**Slc12a4 (Solute carrier family 12 member 4) in Mus musculus**

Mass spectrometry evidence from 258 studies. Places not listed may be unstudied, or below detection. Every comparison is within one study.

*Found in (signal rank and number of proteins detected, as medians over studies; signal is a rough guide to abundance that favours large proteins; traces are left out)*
fibroblasts	no. 680 of 7900 (1 study)
cortical astrocytes	no. 870 of 6500 (1 study)
spinal cord neural stem cells	no. 890 of 5400 (1 study)
podocytes	no. 990 of 5500 (2 studies, 980 to 990)
ML-1 cells	no. 1200 of 7000 (1 study)
mesangial cells	no. 840 of 3500 (1 study)
kidney glomerulus	no. 1400 of 8800 (1 study)
forebrain	no. 1500 of 7600 (1 study)
glomerular endothelial cells	no. 1100 of 4000 (1 study)
B16-F10 cells	no. 1600 of 7400 (1 study)
brain endothelial cells	no. 1400 of 4900 (4 studies, 1200 to 2400)
cerebral microvessels	no. 1000 of 2300 (1 study)
aortic root	no. 1100 of 2400 (1 study)
N9 microglia	no. 1800 of 6300 (1 study)
pulmonary artery smooth muscle cells	no. 1000 of 2200 (1 study)
liver sinusoidal endothelial cells	no. 1800 of 6500 (1 study)
spinal cord stem cell cultures	no. 1600 of 4900 (1 study)
bEnd.3 cells	no. 1600 of 5300 (2 studies, 1600 to 1700)
lymph node fibroblastic reticular cells	no. 1200 of 2800 (1 study)
hepatocytes	no. 2000 of 7100 (2 studies, 1500 to 2500)
C2C12 cells	no. 1800 of 6100 (2 studies, 1600 to 2100)
astrocytes	no. 2000 of 6800 (2 studies, 1000 to 3000)
LLC cells	no. 1800 of 5500 (1 study)
C2C12 myotubes	no. 1500 of 3800 (3 studies, 1100 to 2400)
heart left ventricle	no. 1800 of 5100 (2 studies, 1600 to 1900)
skin fibroblasts	no. 1800 of 5400 (1 study)
primary myoblasts	no. 1800 of 5000 (2 studies, 1500 to 2100)
cardiomyocytes	no. 1900 of 5800 (2 studies, 1400 to 2500)
hippocampal neurons	no. 2200 of 7300 (2 studies, 1500 to 2900)
MH22a cells	no. 2100 of 6300 (1 study)
E0771 cells	no. 2000 of 6000 (1 study)
tenocytes	no. 2100 of 6200 (1 study)
Hepa 1-6 cells	no. 2400 of 7800 (1 study)
lung fibroblasts	no. 2300 of 7100 (1 study)
pericytes	no. 1900 of 5000 (1 study)
embryonic fibroblasts	no. 2200 of 6400 (21 studies, middle half 1700 to 2400)
B16 cells	no. 2100 of 5600 (1 study)
KP-1 cells	no. 1700 of 3600 (1 study)
left atrium	no. 2000 of 5300 (2 studies, 1900 to 2200)
cardiac outflow tract	no. 2200 of 6200 (1 study)
visceral adipose tissue	no. 2600 of 8700 (1 study)
thoracic aorta	no. 2500 of 7900 (1 study)
subcutaneous adipose tissue	no. 2700 of 8700 (1 study)
right atrium	no. 2100 of 5500 (2 studies, 2100 to 2200)
neural stem cells	no. 1900 of 4000 (1 study)
lung	no. 2400 of 6300 (13 studies, middle half 1800 to 2800)
bone marrow-derived macrophages	no. 2400 of 6200 (7 studies, 1700 to 4200)
KPK cells	no. 1800 of 3700 (1 study)
hepatoma cells	no. 2800 of 8600 (1 study)
CD8+ T cells	no. 2700 of 7700 (3 studies, 1800 to 4800)
NSC-34 cells	no. 2500 of 6300 (1 study)
glomeruli	no. 3100 of 9700 (1 study)
cancer-associated fibroblasts	no. 2300 of 5500 (1 study)
diaphragm	no. 2400 of 6100 (1 study)
heart	no. 2200 of 4800 (13 studies, middle half 1800 to 2400)
MPC3 cells	no. 1600 of 2500 (1 study)
dorsal root ganglion	no. 2600 of 6600 (2 studies, 1500 to 3700)
calvarial osteoblasts	no. 2200 of 4800 (1 study)
NIH-3T3 cells	no. 2500 of 5700 (5 studies, 1300 to 2900)
CLU177 cells	no. 2100 of 4100 (1 study)
glomerulus	no. 2400 of 5100 (4 studies, 1800 to 3700)
cortico-hippocampal neurons	no. 2100 of 3800 (1 study)
mIMCD-3 cells	no. 2400 of 5100 (2 studies, 2300 to 2600)
tendon	no. 2100 of 3600 (1 study)
aorta	no. 2300 of 4400 (3 studies, 1600 to 2600)
IMG microglial cells	no. 3100 of 7700 (2 studies, 2300 to 3800)
sciatic nerve	no. 2900 of 6700 (4 studies, 1300 to 3500)
Neuro-2a cells	no. 3100 of 7200 (2 studies, 3000 to 3100)
cerebellum	no. 2900 of 6600 (5 studies, 1900 to 4300)
Th2 cells	no. 3100 of 7200 (2 studies, 2600 to 3500)
mixed forebrain culture	no. 2100 of 3300 (1 study)
Th17 cells	no. 2900 of 6000 (1 study)
muscle stem cells	no. 2900 of 5900 (2 studies)
Y1 cells	no. 2200 of 3400 (1 study)
GT1-7 cells	no. 2300 of 3700 (1 study)
striatum	no. 3400 of 8300 (2 studies, 1100 to 5800)
RAW264.7 cells	no. 2900 of 5500 (2 studies, 2300 to 3500)
macrophages	no. 2900 of 5500 (2 studies, 2300 to 3600)
embryonic stem cells	no. 3300 of 6800 (7 studies, 2900 to 4300)
MEF cells	no. 2800 of 5100 (1 study)
bone marrow	no. 3500 of 7600 (2 studies, 2900 to 4000)
gonadal white adipocytes	no. 3500 of 7600 (1 study)
brown adipose tissue	no. 3100 of 6100 (3 studies, 2500 to 3300)
small cell lung cancer cells	no. 3000 of 5700 (1 study)
soleus muscle	no. 2800 of 5000 (3 studies, 2600 to 3400)
right ventricle	no. 2900 of 4900 (3 studies, 2200 to 2900)
reprogrammed hepatocytes	no. 2500 of 3800 (1 study)
liver endothelial cells	no. 2600 of 4100 (1 study)
lung adenocarcinoma cells	no. 3100 of 5500 (1 study)
circle of Willis	no. 2600 of 4000 (1 study)
left ventricle	no. 2900 of 4900 (4 studies, 2100 to 3100)
cortical cultures	no. 2700 of 4200 (1 study)
pancreatic cancer cells	no. 3600 of 7100 (1 study)
CD4+ T cells	no. 3700 of 7400 (2 studies, 3000 to 4300)
adipose tissue	no. 3500 of 6500 (1 study)
epididymal white adipose tissue	no. 3500 of 6700 (2 studies, 3200 to 3800)
microglia	no. 2900 of 4600 (4 studies, 1600 to 4100)
skeletal muscle	no. 3500 of 6500 (3 studies, 1600 to 5900)
gonadal adipose tissue	no. 3500 of 6400 (1 study)
cortical cultures (Mus musculus with Human alphaherpesvirus 1)	no. 2800 of 4100 (1 study)
BV-2 cells	no. 3800 of 7100 (2 studies, 2300 to 5200)
MutuDC cells	no. 3600 of 6400 (1 study)
brain	no. 3900 of 7400 (9 studies, middle half 3200 to 4600)
immortalized bone marrow-derived macrophages	no. 3300 of 5100 (1 study)
liver	no. 4000 of 7400 (12 studies, middle half 3800 to 4100)
posterior presomitic mesoderm	no. 4000 of 7400 (1 study)
spleen	no. 4200 of 7900 (6 studies, 2800 to 5000)
kidney	no. 3700 of 5800 (6 studies, 2300 to 5700)
subcutaneous white adipose tissue	no. 3800 of 6100 (3 studies, 3400 to 4500)
hippocampus	no. 4000 of 6700 (3 studies, 3800 to 4300)
cultured microglia	no. 4100 of 7000 (1 study)
CGR8 cells	no. 3800 of 6000 (1 study)
ovary	no. 4100 of 6900 (2 studies, 4100 to 4200)
anterior presomitic mesoderm	no. 4300 of 7500 (1 study)
cytotoxic T cells	no. 4100 of 6700 (4 studies, 3600 to 4500)
preosteoclasts	no. 3800 of 5600 (1 study)
spermatogonia	no. 4000 of 5900 (2 studies, 3000 to 4900)
J774A.1 cells	no. 4000 of 5900 (1 study)
stomach	no. 4600 of 7700 (3 studies, 3900 to 5200)
hypothalamus	no. 4200 of 6300 (1 study)
colon	no. 4900 of 8800 (3 studies, 3900 to 6400)
somites	no. 4600 of 7500 (1 study)
thalamus	no. 5000 of 8800 (1 study)
paw skin	no. 4400 of 6900 (2 studies, 4300 to 4600)
spermatocytes	no. 4400 of 7000 (1 study)
spinal cord macrophages	no. 4900 of 8400 (1 study)
pancreas	no. 4800 of 7900 (1 study)
large intestine	no. 4700 of 7300 (1 study)
kidney tubules	no. 4500 of 6600 (1 study)
pluripotent stem cells	no. 4800 of 7000 (1 study)
cerebral cortex	no. 5400 of 8600 (1 study)

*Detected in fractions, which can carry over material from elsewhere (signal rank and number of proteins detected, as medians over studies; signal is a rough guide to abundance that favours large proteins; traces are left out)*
embryonic stem cells, cell surface	no. 120 of 1000 (1 study)
COPI vesicles	no. 110 of 560 (1 study)
dermal microvascular endothelial cells, extracellular vesicles	no. 350 of 3300 (1 study)
striatum, synaptosomes	no. 900 of 7800 (1 study)
primary myoblasts, cytoplasm	no. 680 of 3800 (1 study)
lung, extracellular vesicles	no. 610 of 2600 (1 study)
MC3T3-E1 cells, matrix vesicles	no. 490 of 1600 (1 study)
RAW264.7 cells, phagosomes	no. 650 of 2800 (1 study)
small intestinal epithelial cells, membranes	no. 990 of 6400 (1 study)
E0771 LM2 cells, plasma membrane	no. 740 of 3300 (1 study)
embryonic fibroblasts, membranes	no. 990 of 3700 (1 study)
heart left ventricle, soluble fraction	no. 1600 of 5500 (1 study)
C2C12 cells, cytoplasm	no. 1800 of 6900 (1 study)
hippocampus, synaptosomes	no. 2200 of 8100 (1 study)
cerebral cortex, synaptosomes	no. 2300 of 8100 (1 study)

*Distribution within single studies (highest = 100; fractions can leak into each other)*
left atrium 100, right atrium 93, right ventricle 39, left ventricle 29
lung 100, spleen 54, subcutaneous white adipose tissue 50, gonadal adipose tissue 47, down to large intestine 31
sciatic nerve 100, dorsal root ganglion 94, paw skin 61, dorsal spinal cord 41

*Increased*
LmnaG609G/G609G progeria (Mmp13+/+) vs wild type, in aortic arch of 10-week-old mice (formalin-fixed, paraffin-embedded): 1.5x (n=5)
anti-CD40 + IL-4 (40 h) vs naive, in B cells purified from lymph nodes of adult C57BL/6 mice: quantified only in CD40 + IL-4 (n=3)
anti-IgM + anti-CD40 (40 h) vs naive, in B cells purified from lymph nodes of adult C57BL/6 mice: quantified only in IgM + CD40 (n=3)
anti-IgM + anti-CD40 + IL-4 (40 h) vs naive, in B cells purified from lymph nodes of adult C57BL/6 mice: quantified only in IgM + CD40 + IL-4 (n=3)
anti-IgM + IL-4 (40 h) vs naive, in B cells purified from lymph nodes of adult C57BL/6 mice: quantified only in IgM + IL-4 (n=3)
4 weeks vs 1 week of age, in brain of C57BL/6J mice: 1.6x (n=9)
high-fat diet vs normal chow diet, in interscapular brown adipose tissue of mice: 1.4x (n=4)
CD3/CD28 activation for 48 h vs non-stimulated, empty vector, in primary CD4+ T cells from mice transduced with an empty vector: 1.7x (n=4)
CD3/CD28 stimulation for 48 h vs not stimulated, Foxk1 knockout, in CD8+ T cells from wild-type mice: 1.6x (n=4)
lysolecithin lesion at 7 dpi vs no injection, in corpus callosum of mice: 1.5x (n=4)
lysolecithin lesion at 14 dpi vs no injection, in corpus callosum of mice: 1.9x (n=5)
CYLD-deficient vs wild-type, day 3 of reprogramming, in mouse embryonic fibroblasts and early iPSC colonies during reprogramming with Yamanaka factors: 2x (n=3)
CYLD-deficient vs wild-type, day 4 of reprogramming, in mouse embryonic fibroblasts and early iPSC colonies during reprogramming with Yamanaka factors: 1.5x (n=3)
Klhl13 and Dusp9 heterozygous deletion vs XX wild type, in female 1.8 XX mouse embryonic stem cells: 1.8x (n=6)
LPS (24 h) vs untreated, in Kdm5b knockout cells, in immortalized adult-derived mouse microglial (IMG) cells: 1.7x (n=3)
ischemia-reperfusion injury vs sham, both on control diet, in kidney of male mice: 2x (n=3)
ischemia-reperfusion injury vs sham, both on methionine-deprived diet, in kidney of male mice: 1.6x (n=3)
advanced NASH (fibrotic) vs normal, in liver of mice: 3.3x (n=8)
hepatocyte-specific Atg7 knockout vs control, in cytoplasmic fraction of livers from 3-month-old C57BL/6 mice: 3.1x
IgE and IL-4 vs untreated, in cultured primary mouse mast cells: 1.7x (n=4)
IgE and IL-33 vs untreated, in cultured primary mouse mast cells: 1.6x (n=4)
IL-4 and IL-33 vs untreated, in cultured primary mouse mast cells: 2x (n=4)
IgE, IL-4 and IL-33 vs untreated, in cultured primary mouse mast cells: 2.1x (n=4)
8F mini-oocytes (day 21) vs in vivo fully grown oocytes, in oocyte-like cells (mini-oocytes) induced in culture from mouse embryonic stem cells vs fully grown oocytes collected from ovaries of mice: 2.3x (n=3)
bafilomycin A1 vs mock, in MutuDC dendritic cell line from mouse: 1.5x (n=3)
cerulein-induced acute pancreatitis vs sham, in pancreas of mice: 1.5x (n=6)

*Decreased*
day 3 vs day 0 of reprogramming, wild-type, in mouse embryonic fibroblasts and early iPSC colonies during reprogramming with Yamanaka factors: 1.8x (n=3)
48 h vs 0 h, in mouse embryonic stem cell-derived gastruloids: 1.5x (n=3)
72 h vs 0 h, in mouse embryonic stem cell-derived gastruloids: 1.6x (n=3)
96 h vs 0 h, in mouse embryonic stem cell-derived gastruloids: 1.8x (n=3)
120 h vs 0 h, in mouse embryonic stem cell-derived gastruloids: 2x (n=3)
NPLC0393 vs no NPLC0393, both with CCl4, in liver of male C57BL/6 mice: 1.3x (n=3)
retinoic acid (36 h) vs untreated, in in vitro cultured undifferentiated spermatogonia from mouse testis: 1.4x (n=3)

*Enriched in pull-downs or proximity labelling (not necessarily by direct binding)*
FZD4-BioID pull-down vs GFP-BioID pull-down, in streptavidin pull-downs of V5-FZD4-BioID from mouse bEnd.3 brain endothelial cells vs streptavidin pull-downs of GFP-BioID from mouse bEnd.3 brain endothelial cells: 10x (n=2)
TGOLN BioID pull-down vs luciferase BioID control, in BioID streptavidin pull-downs from cultured mouse cortical neurons: 2.1x (n=3)

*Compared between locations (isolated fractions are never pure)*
brain capillary fraction vs whole brain lysate, in Mus musculus: 2.5x higher (n=4)
isolated brain endothelial cells vs full brain tissue, in Mus musculus: 18x higher (n=4)
dorsal spinal cord vs dorsal root ganglia, in Mus musculus: 2.3x lower (n=6)
left atrium vs left ventricle, in heart tissue of mice: 3.4x higher (n=3)
lung vs liver, ZT7, in Mus musculus nuclear extract: 4.4x higher (n=3)
lung vs liver, ZT10, in Mus musculus nuclear extract: 3.2x higher (n=3)
right atrium vs right ventricle, in heart tissue of mice: 2.4x higher (n=3)
TIS vs parental cell lysate, in Mus musculus T-cell blasts: 28x higher (n=3)
exosomes vs parental cell lysate, in Mus musculus T-cell blasts: 12x higher (n=3)

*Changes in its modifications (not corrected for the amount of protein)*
S37 phosphorylation (Q9JIS8): pilocarpine-induced status epilepticus vs mock treatment, both 4 h after, diazepam given to both, in hippocampus of adult male C57BL/6N mice: 1.6x higher (n=4)
S37 phosphorylation (Q9JIS8): Fgfr2 lacking exon 18 overexpression vs GFP, in mouse NMuMG mammary epithelial cells stably expressing the indicated construct: 2.3x higher (n=4)
S47 phosphorylation (Q9JIS8): HBSS starvation (1 h) vs fed DMEM, in ULK1-re-expressing cells, in ULK1/ULK2 double knockout mouse embryonic fibroblasts: 1.8x lower (n=5)
S47 phosphorylation (Q9JIS8): Fgfr2 lacking exon 18 overexpression vs GFP, in mouse NMuMG mammary epithelial cells stably expressing the indicated construct: 2x higher (n=4)
S967 phosphorylation (Q9JIS8): insulin stimulation vs no insulin, both untreated, in 3T3-L1 adipocytes differentiated in culture from fibroblasts: 1.9x lower (n=4)
S967 phosphorylation (Q9JIS8): Fgfr2 lacking exon 18 overexpression vs GFP, in mouse NMuMG mammary epithelial cells stably expressing the indicated construct: 1.6x higher (n=4)
S967 phosphorylation (Q9JIS8): Fgfr2 lacking exon 18 fused to Bicc1 vs full-length Fgfr2 fused to Bicc1, in mouse NMuMG mammary epithelial cells stably expressing the indicated construct: 1.7x higher (n=3)
S975 phosphorylation (UID100056): 1 Gy X-rays vs unirradiated, 4 h after irradiation, in mouse IB10 embryonic stem cells: 2.3x higher (n=6)
T983 phosphorylation (Q9JIS8): TrkC D240A;D242A knock-in vs wild type, in cortex of 4-6 week-old mice: 1.5x higher (n=4)
Y61 phosphotyrosine (Q9JIS8): Fgfr2 lacking exon 18 vs full-length Fgfr2, in mouse NMuMG mammary epithelial cells stably expressing the indicated construct: 3.2x higher (n=3)
Y62 phosphotyrosine (Q9JIS8): Fgfr2 lacking exon 18 vs full-length Fgfr2, in mouse NMuMG mammary epithelial cells stably expressing the indicated construct: 3.4x higher (n=3)